Title: rplU, Large ribosomal subunit protein bL21, Flavobacterium johnsoniae

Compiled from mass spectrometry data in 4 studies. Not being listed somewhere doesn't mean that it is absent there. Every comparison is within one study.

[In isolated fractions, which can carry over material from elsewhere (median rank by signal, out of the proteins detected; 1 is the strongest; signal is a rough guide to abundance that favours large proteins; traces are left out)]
• cultured cells, membranes | rank 32 of 1600 (1 study)
• cultured cells, 50S ribosomal subunits | rank 22 of 80 (1 study)
• cultured cells, outer membrane | rank 140 of 1800 (1 study)
• cultured cells, soluble fraction | rank 610 of 2400 (1 study)